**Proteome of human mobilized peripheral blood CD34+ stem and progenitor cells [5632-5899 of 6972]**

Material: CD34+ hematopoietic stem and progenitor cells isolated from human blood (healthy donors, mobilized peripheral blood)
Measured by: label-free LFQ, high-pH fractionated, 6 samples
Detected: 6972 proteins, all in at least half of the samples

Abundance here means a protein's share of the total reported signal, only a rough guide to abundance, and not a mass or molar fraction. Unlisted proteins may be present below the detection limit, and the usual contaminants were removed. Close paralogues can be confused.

ZNF652 (Zinc finger protein 652): 6.7 ppm, detected in 5 of 6; ZNHIT2 (Zinc finger HIT domain-containing protein 2): 6.7 ppm; NPTN (Neuroplastin): 6.7 ppm, detected in 3 of 6; MRPS10 (Small ribosomal subunit protein uS10m): 6.7 ppm; STON2 (Stonin-2): 6.7 ppm; MAML1 (Mastermind-like protein 1): 6.6 ppm; KLF3 (Krueppel-like factor 3): 6.6 ppm; UBE2A (Ubiquitin-conjugating enzyme E2 A): 6.6 ppm.
MTCL2 (Microtubule cross-linking factor 2): 6.6 ppm; MCUR1 (Mitochondrial calcium uniporter regulator 1): 6.6 ppm; NHERF2 (Na(+)/H(+) exchange regulatory cofactor NHE-RF2): 6.6 ppm; INPP5K (Inositol polyphosphate 5-phosphatase K): 6.6 ppm; RABL2A/RABL2B (Rab-like protein 2A): 6.6 ppm; DUS2 (tRNA-dihydrouridine(20) synthase [NAD(P)+]-like): 6.6 ppm; HACD2 (Very-long-chain (3R)-3-hydroxyacyl-CoA dehydratase 2): 6.6 ppm, detected in 4 of 6; TIMELESS (Protein timeless homolog): 6.6 ppm.
NAT14 (Probable N-acetyltransferase 14): 6.6 ppm; CD109 (CD109 antigen): 6.6 ppm; HEATR5A (HEAT repeat-containing protein 5A): 6.6 ppm; PYGO2 (Pygopus homolog 2): 6.6 ppm; SURF2 (Surfeit locus protein 2): 6.6 ppm; RPAP2 (Putative RNA polymerase II subunit B1 CTD phosphatase RPAP2): 6.6 ppm; EIF4E2 (Eukaryotic translation initiation factor 4E type 2): 6.6 ppm, detected in 5 of 6; FARS2 (Phenylalanine--tRNA ligase, mitochondrial): 6.6 ppm.
ZNF268 (Zinc finger protein 268): 6.6 ppm; DOHH (Deoxyhypusine hydroxylase): 6.6 ppm; ASPM (Abnormal spindle-like microcephaly-associated protein): 6.6 ppm, detected in 4 of 6; SURF4 (Surfeit locus protein 4): 6.6 ppm; CCDC50 (Coiled-coil domain-containing protein 50): 6.5 ppm; CTSO (Cathepsin O): 6.5 ppm, detected in 5 of 6; DMAC2 (Distal membrane-arm assembly complex protein 2): 6.5 ppm; FN3K (Fructosamine-3-kinase): 6.5 ppm.
RMI2 (RecQ-mediated genome instability protein 2): 6.5 ppm; NAB1 (NGFI-A-binding protein 1): 6.5 ppm; PPL (Periplakin): 6.5 ppm, detected in 5 of 6; MATK (Megakaryocyte-associated tyrosine-protein kinase): 6.5 ppm; E4F1 (Transcription factor E4F1): 6.5 ppm; FAS (Tumor necrosis factor receptor superfamily member 6): 6.5 ppm, detected in 5 of 6; ATP6AP1 (V-type proton ATPase subunit S1): 6.5 ppm; DNAH5 (Dynein axonemal heavy chain 5): 6.5 ppm, detected in 4 of 6.
ACD (Adrenocortical dysplasia protein homolog): 6.5 ppm; RFK (Riboflavin kinase): 6.5 ppm; FDX2 (Ferredoxin-2, mitochondrial): 6.5 ppm; HERC2 (E3 ubiquitin-protein ligase HERC2): 6.5 ppm; WRAP53 (Telomerase Cajal body protein 1): 6.5 ppm; NPC1 (NPC intracellular cholesterol transporter 1): 6.5 ppm; SACS (Sacsin): 6.5 ppm; SUOX (Sulfite oxidase, mitochondrial): 6.5 ppm.
TAX1BP3 (Tax1-binding protein 3): 6.5 ppm; NECAP1 (Adaptin ear-binding coat-associated protein 1): 6.4 ppm; CEP120 (Centrosomal protein of 120 kDa): 6.4 ppm; ANKRD35 (Ankyrin repeat domain-containing protein 35): 6.4 ppm, detected in 3 of 6; WWOX (WW domain-containing oxidoreductase): 6.4 ppm; IFT80/TRIM59 (Intraflagellar transport protein 80 homolog): 6.4 ppm; PIP4P2 (Type 2 phosphatidylinositol 4,5-bisphosphate 4-phosphatase): 6.4 ppm; RRM2B (Ribonucleoside-diphosphate reductase subunit M2 B): 6.4 ppm.
GDPD1 (Lysophospholipase D GDPD1): 6.4 ppm; OTULIN (Ubiquitin thioesterase otulin): 6.4 ppm; RASAL2 (Ras GTPase-activating protein nGAP): 6.4 ppm, detected in 5 of 6; RFX2 (DNA-binding protein RFX2): 6.4 ppm; ISG20 (Interferon-stimulated gene 20 kDa protein): 6.4 ppm; C1orf50 (Uncharacterized protein C1orf50): 6.4 ppm; RNF25 (E3 ubiquitin-protein ligase RNF25): 6.3 ppm; KYAT1 (Kynurenine--oxoglutarate transaminase 1): 6.3 ppm, detected in 5 of 6.
ZNF526 (Zinc finger protein 526): 6.3 ppm, detected in 4 of 6; CTU1 (Cytoplasmic tRNA 2-thiolation protein 1): 6.3 ppm; UXS1 (UDP-glucuronic acid decarboxylase 1): 6.3 ppm; ZBTB1 (Zinc finger and BTB domain-containing protein 1): 6.3 ppm; TYROBP (TYRO protein tyrosine kinase-binding protein): 6.3 ppm, detected in 5 of 6; MRPL55 (Large ribosomal subunit protein mL55): 6.3 ppm; SLC2A5 (Solute carrier family 2, facilitated glucose transporter member 5): 6.3 ppm; TEPSIN (AP-4 complex accessory subunit Tepsin): 6.3 ppm.
CNPY4 (Protein canopy homolog 4): 6.3 ppm; ZNF852 (Zinc finger protein 852): 6.3 ppm; CTSF (Cathepsin F): 6.3 ppm; AGGF1 (Angiogenic factor with G patch and FHA domains 1): 6.3 ppm; TRIM3 (Tripartite motif-containing protein 3): 6.3 ppm; PDCD2L (Programmed cell death protein 2-like): 6.3 ppm; CLPTM1L (Lipid scramblase CLPTM1L): 6.2 ppm, detected in 5 of 6; WDR41 (WD repeat-containing protein 41): 6.2 ppm.
PHYHD1 (Phytanoyl-CoA dioxygenase domain-containing protein 1): 6.2 ppm; SPC25 (Kinetochore protein Spc25): 6.2 ppm, detected in 5 of 6; CYBRD1 (Plasma membrane ascorbate-dependent reductase CYBRD1): 6.2 ppm, detected in 5 of 6; UQCC1 (Ubiquinol-cytochrome c reductase complex assembly factor 1): 6.2 ppm, detected in 5 of 6; CFAP410 (Cilia- and flagella-associated protein 410): 6.2 ppm; OMA1 (Metalloendopeptidase OMA1, mitochondrial): 6.2 ppm; TRERF1 (Transcriptional-regulating factor 1): 6.2 ppm; MPV17 (Mitochondrial inner membrane protein Mpv17): 6.2 ppm.
IRAK1 (Interleukin-1 receptor-associated kinase 1): 6.2 ppm; HAX1 (HCLS1-associated protein X-1): 6.2 ppm; FAIM (Fas apoptotic inhibitory molecule 1): 6.2 ppm; AMDHD2 (N-acetylglucosamine-6-phosphate deacetylase): 6.2 ppm; ATXN7L3B (Ataxin-7-like protein 3B): 6.2 ppm; DHCR24 (Delta(24)-sterol reductase): 6.2 ppm; LIAS (Lipoyl synthase, mitochondrial): 6.2 ppm; HOXA10 (Homeobox protein Hox-A10): 6.2 ppm.
DEAF1 (Deformed epidermal autoregulatory factor 1 homolog): 6.1 ppm; ARHGEF12 (Rho guanine nucleotide exchange factor 12): 6.1 ppm, detected in 4 of 6; ZBTB44 (Zinc finger and BTB domain-containing protein 44): 6.1 ppm, detected in 4 of 6; ABCA13 (ATP-binding cassette sub-family A member 13): 6.1 ppm, detected in 5 of 6; SFXN5 (Sideroflexin-5): 6.1 ppm; IGLL1 (Immunoglobulin lambda-like polypeptide 1): 6.1 ppm; RAC3 (Ras-related C3 botulinum toxin substrate 3): 6.1 ppm, detected in 5 of 6; JMJD6 (Bifunctional arginine demethylase and lysyl-hydroxylase JMJD6): 6.1 ppm.
ILRUN (Protein ILRUN): 6.1 ppm; CDCA7L (Cell division cycle-associated 7-like protein): 6.1 ppm; STX10 (Syntaxin-10): 6.1 ppm; PANK2 (Pantothenate kinase 2, mitochondrial): 6.1 ppm; TADA1 (Transcriptional adapter 1): 6.1 ppm, detected in 5 of 6; IL1RN (Interleukin-1 receptor antagonist protein): 6.1 ppm, detected in 4 of 6; VNN2 (Pantetheine hydrolase VNN2): 6.1 ppm, detected in 4 of 6; CA8 (Carbonic anhydrase-related protein): 6.1 ppm, detected in 5 of 6.
USP40 (Ubiquitin carboxyl-terminal hydrolase 40): 6.1 ppm; SLC25A29 (Mitochondrial basic amino acids transporter): 6 ppm; GINS4 (DNA replication complex GINS protein SLD5): 6 ppm; ADAT1 (tRNA-specific adenosine deaminase 1): 6 ppm, detected in 5 of 6; TXNRD3 (Thioredoxin reductase 3): 6 ppm; SURF1 (Surfeit locus protein 1): 6 ppm; PPTC7 (Protein phosphatase PTC7 homolog): 6 ppm; MTO1 (5-taurinomethyluridine-[tRNA] synthase subunit MTO1, mitochondrial): 6 ppm.
MBNL3 (Muscleblind-like protein 3): 6 ppm; SHPRH (E3 ubiquitin-protein ligase SHPRH): 6 ppm, detected in 5 of 6; D2HGDH (D-2-hydroxyglutarate dehydrogenase, mitochondrial): 6 ppm; AGPAT1 (1-acyl-sn-glycerol-3-phosphate acyltransferase alpha): 6 ppm; AMFR (E3 ubiquitin-protein ligase AMFR): 6 ppm; SUPT7L (STAGA complex 65 subunit gamma): 6 ppm; RBL1 (Retinoblastoma-like protein 1): 6 ppm; MAP2K7 (Dual specificity mitogen-activated protein kinase kinase 7): 6 ppm.
QSER1 (Glutamine and serine-rich protein 1): 6 ppm; INO80B (INO80 complex subunit B): 6 ppm, detected in 5 of 6; RMI1 (RecQ-mediated genome instability protein 1): 6 ppm; FAM177A1 (Protein FAM177A1): 6 ppm, detected in 5 of 6; MRFAP1 (MORF4 family-associated protein 1): 6 ppm, detected in 5 of 6; C19orf25 (UPF0449 protein C19orf25): 6 ppm; SLC30A1 (Proton-coupled zinc antiporter SLC30A1): 6 ppm, detected in 5 of 6; PISD (Phosphatidylserine decarboxylase proenzyme, mitochondrial): 6 ppm.
NLRP1 (NACHT, LRR and PYD domains-containing protein 1): 6 ppm; ARL6IP1 (ADP-ribosylation factor-like protein 6-interacting protein 1): 6 ppm, detected in 5 of 6; FMC1 (Protein FMC1 homolog): 6 ppm; OSBPL7 (Oxysterol-binding protein-related protein 7): 5.9 ppm; PEX1 (Peroxisomal ATPase PEX1): 5.9 ppm, detected in 5 of 6; BAD (Bcl2-associated agonist of cell death): 5.9 ppm; NHEJ1 (Non-homologous end-joining factor 1): 5.9 ppm; AKAP7 (A-kinase anchor protein 7 isoform gamma): 5.9 ppm.
SLX9 (Ribosome biogenesis protein SLX9 homolog): 5.9 ppm; OSBPL2 (Oxysterol-binding protein-related protein 2): 5.9 ppm; RNF14 (E3 ubiquitin-protein ligase RNF14): 5.9 ppm; CDC123 (Translation initiation factor eIF2 assembly protein): 5.9 ppm; CENPS (Centromere protein S): 5.9 ppm; ARHGAP22 (Rho GTPase-activating protein 22): 5.9 ppm; CCDC117 (Coiled-coil domain-containing protein 117): 5.9 ppm; CENPU (Centromere protein U): 5.9 ppm.
PUS7L (Pseudouridylate synthase PUS7L): 5.9 ppm; TEX264 (Testis-expressed protein 264): 5.9 ppm; PJA2 (E3 ubiquitin-protein ligase Praja-2): 5.9 ppm, detected in 5 of 6; DHX35 (Probable ATP-dependent RNA helicase DHX35): 5.9 ppm; GNPDA2 (Glucosamine-6-phosphate deaminase 2): 5.9 ppm; DOT1L (Histone-lysine N-methyltransferase, H3 lysine-79 specific): 5.9 ppm, detected in 4 of 6; TAPT1 (Transmembrane anterior posterior transformation protein 1 homolog): 5.9 ppm; PIP5K1A (Phosphatidylinositol 4-phosphate 5-kinase type-1 alpha): 5.9 ppm, detected in 5 of 6.
NFIX (Nuclear factor 1 X-type): 5.8 ppm; COMMD6 (COMM domain-containing protein 6): 5.8 ppm; HSPA1L (Heat shock 70 kDa protein 1-like): 5.8 ppm; CKB (Creatine kinase B-type): 5.8 ppm; ZCRB1 (Zinc finger CCHC-type and RNA-binding motif-containing protein 1): 5.8 ppm; CTH (Cystathionine gamma-lyase): 5.8 ppm; ANGEL2 (Protein angel homolog 2): 5.8 ppm; PIAS4 (E3 SUMO-protein ligase PIAS4): 5.8 ppm.
SMYD3 (Histone-lysine N-methyltransferase SMYD3): 5.8 ppm; MBIP (MAP3K12-binding inhibitory protein 1): 5.8 ppm, detected in 5 of 6; THAP4 (Peroxynitrite isomerase THAP4): 5.8 ppm; PLEKHM2 (Pleckstrin homology domain-containing family M member 2): 5.8 ppm, detected in 3 of 6; FOSL2 (Fos-related antigen 2): 5.8 ppm; PHF11 (PHD finger protein 11): 5.8 ppm; RAD1 (Cell cycle checkpoint protein RAD1): 5.8 ppm, detected in 4 of 6; ARFRP1 (ADP-ribosylation factor-related protein 1): 5.8 ppm.
LILRA6 (Leukocyte immunoglobulin-like receptor subfamily A member 6): 5.8 ppm, detected in 4 of 6; METTL2B/METTL2A (tRNA N(3)-cytidine methyltransferase METTL2B): 5.8 ppm; TCAF1 (TRPM8 channel-associated factor 1): 5.8 ppm, detected in 5 of 6; RRP36 (Ribosomal RNA processing protein 36 homolog): 5.8 ppm; FBXO45 (F-box/SPRY domain-containing protein 1): 5.8 ppm; CCNY (Cyclin-Y): 5.8 ppm; COMMD1 (COMM domain-containing protein 1): 5.8 ppm; FN1 (Fibronectin): 5.8 ppm.
STAMBPL1 (AMSH-like protease): 5.8 ppm; ATP11B (Phospholipid-transporting ATPase IF): 5.8 ppm, detected in 5 of 6; METTL21A (Protein N-lysine methyltransferase METTL21A): 5.8 ppm, detected in 5 of 6; LAMTOR4 (Ragulator complex protein LAMTOR4): 5.7 ppm, detected in 4 of 6; TASP1 (Threonine aspartase 1): 5.7 ppm; TMED5 (Transmembrane emp24 domain-containing protein 5): 5.7 ppm; RGS18 (Regulator of G-protein signaling 18): 5.7 ppm; WDFY2 (WD repeat and FYVE domain-containing protein 2): 5.7 ppm, detected in 5 of 6.
SCYL3 (Protein-associating with the carboxyl-terminal domain of ezrin): 5.7 ppm; FGD2 (FYVE, RhoGEF and PH domain-containing protein 2): 5.7 ppm; MAPK7 (Mitogen-activated protein kinase 7): 5.7 ppm; NDOR1 (NADPH-dependent diflavin oxidoreductase 1): 5.7 ppm; NAA80 (N-alpha-acetyltransferase 80): 5.7 ppm; NFYB (Nuclear transcription factor Y subunit beta): 5.7 ppm; RC3H1 (Roquin-1): 5.7 ppm; NPRL3 (GATOR1 complex protein NPRL3): 5.7 ppm.
STARD10 (START domain-containing protein 10): 5.7 ppm; ZCCHC9 (Zinc finger CCHC domain-containing protein 9): 5.7 ppm; MOCS2 (Molybdopterin synthase sulfur carrier subunit): 5.6 ppm; SEPTIN8 (Septin-8): 5.6 ppm; TK2 (Thymidine kinase 2, mitochondrial): 5.6 ppm; PRKAB1 (5'-AMP-activated protein kinase subunit beta-1): 5.6 ppm; MED9 (Mediator of RNA polymerase II transcription subunit 9): 5.6 ppm; LILRB3 (Leukocyte immunoglobulin-like receptor subfamily B member 3): 5.6 ppm, detected in 4 of 6.
MRPL51 (Large ribosomal subunit protein mL51): 5.6 ppm, detected in 4 of 6; CLK3 (Dual specificity protein kinase CLK3): 5.6 ppm, detected in 4 of 6; MAPKAP1 (Target of rapamycin complex 2 subunit MAPKAP1): 5.6 ppm; ZNF555 (Zinc finger protein 555): 5.6 ppm, detected in 5 of 6; TBC1D22B (TBC1 domain family member 22B): 5.6 ppm; CRTC1 (CREB-regulated transcription coactivator 1): 5.6 ppm; TPRG1L (Tumor protein p63-regulated gene 1-like protein): 5.6 ppm, detected in 5 of 6; PWWP2B (PWWP domain-containing protein 2B): 5.6 ppm.
COQ8B (Atypical kinase COQ8B, mitochondrial): 5.6 ppm; FKBP7 (Peptidyl-prolyl cis-trans isomerase FKBP7): 5.6 ppm; ICE2 (Little elongation complex subunit 2): 5.6 ppm; PTAR1 (Protein prenyltransferase alpha subunit repeat-containing protein 1): 5.6 ppm, detected in 5 of 6; TFDP2 (Transcription factor Dp-2): 5.6 ppm; TRPS1 (Zinc finger transcription factor Trps1): 5.6 ppm; VWF (von Willebrand factor): 5.6 ppm, detected in 3 of 6; SLC1A4 (Neutral amino acid transporter A): 5.6 ppm, detected in 5 of 6.
DNMBP (Dynamin-binding protein): 5.6 ppm; CMIP (C-Maf-inducing protein): 5.6 ppm; ECSIT (Evolutionarily conserved signaling intermediate in Toll pathway, mitochondrial): 5.6 ppm; PIAS2 (E3 SUMO-protein ligase PIAS2): 5.6 ppm; STEAP3 (Metalloreductase STEAP3): 5.6 ppm; ATG2A (Autophagy-related protein 2 homolog A): 5.6 ppm; CXXC5 (CXXC-type zinc finger protein 5): 5.6 ppm; OSGEPL1 (tRNA N6-adenosine threonylcarbamoyltransferase, mitochondrial): 5.5 ppm.
ZNF286A (Zinc finger protein 286A): 5.5 ppm, detected in 4 of 6; ADAM28 (Disintegrin and metalloproteinase domain-containing protein 28): 5.5 ppm; RAB29 (Ras-related protein Rab-7L1): 5.5 ppm; WWP2 (NEDD4-like E3 ubiquitin-protein ligase WWP2): 5.5 ppm; SHARPIN (Sharpin): 5.5 ppm; SH3BP5L (SH3 domain-binding protein 5-like): 5.5 ppm; WEE1 (Wee1-like protein kinase): 5.5 ppm; FERRY3 (Ferry endosomal RAB5 effector complex subunit 3): 5.5 ppm.
LRRK2 (Leucine-rich repeat serine/threonine-protein kinase 2): 5.5 ppm, detected in 5 of 6; CEP162 (Centrosomal protein of 162 kDa): 5.5 ppm, detected in 4 of 6; SEMA4A (Semaphorin-4A): 5.5 ppm, detected in 5 of 6; VAV2 (Guanine nucleotide exchange factor VAV2): 5.5 ppm, detected in 5 of 6; SIAE (Sialate O-acetylesterase): 5.5 ppm; EMILIN2 (EMILIN-2): 5.5 ppm, detected in 4 of 6; IRS2 (Insulin receptor substrate 2): 5.5 ppm; RIOK3 (Serine/threonine-protein kinase RIO3): 5.5 ppm, detected in 5 of 6.
DNMT3B (DNA (cytosine-5)-methyltransferase 3B): 5.5 ppm; RUNX3 (Runt-related transcription factor 3): 5.5 ppm; TMED1 (Transmembrane emp24 domain-containing protein 1): 5.5 ppm; ZBTB7B (Zinc finger and BTB domain-containing protein 7B): 5.5 ppm, detected in 5 of 6; TRIM47 (E3 ubiquitin-protein ligase TRIM47): 5.5 ppm; RAD18 (E3 ubiquitin-protein ligase RAD18): 5.5 ppm, detected in 5 of 6; HIGD1A (HIG1 domain family member 1A, mitochondrial): 5.5 ppm; POLR3GL (DNA-directed RNA polymerase III subunit RPC7-like): 5.5 ppm.
ANKRD50 (Ankyrin repeat domain-containing protein 50): 5.5 ppm, detected in 4 of 6; HSPBAP1 (HSPB1-associated protein 1): 5.5 ppm; RNASE6 (Ribonuclease K6): 5.5 ppm; SELENOS (Selenoprotein S): 5.5 ppm; BCL7C (B-cell CLL/lymphoma 7 protein family member C): 5.5 ppm, detected in 5 of 6; HS2ST1 (Heparan sulfate 2-O-sulfotransferase 1): 5.5 ppm; MAGED1 (Melanoma-associated antigen D1): 5.4 ppm; ZBTB9 (Zinc finger and BTB domain-containing protein 9): 5.4 ppm, detected in 5 of 6.
PEX3 (Peroxisomal biogenesis factor 3): 5.4 ppm, detected in 5 of 6; DDX60L (Probable ATP-dependent RNA helicase DDX60-like): 5.4 ppm, detected in 3 of 6; TRIM41 (E3 ubiquitin-protein ligase TRIM41): 5.4 ppm; ENDOD1 (Endonuclease domain-containing 1 protein): 5.4 ppm.